ARL15, Uncharacterized protein, Gallus gallus [A0A1D5P8X0]

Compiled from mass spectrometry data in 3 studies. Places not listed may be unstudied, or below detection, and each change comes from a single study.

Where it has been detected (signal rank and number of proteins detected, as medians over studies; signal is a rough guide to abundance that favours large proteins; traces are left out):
  brain	#1800 of 6300 (1 study)
  chondrogenic micromass culture	#3700 of 5900 (1 study)

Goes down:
  day 6 vs day 1 of chondrogenic culture — chondrogenic micromass cultures from chicken embryonic limb bud chondroprogenitor cells — 1.5x (n=3)

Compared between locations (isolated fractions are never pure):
  migrasomes (collagen) vs cell body — Gallus gallus embryo cells — 2.7x higher (n=3)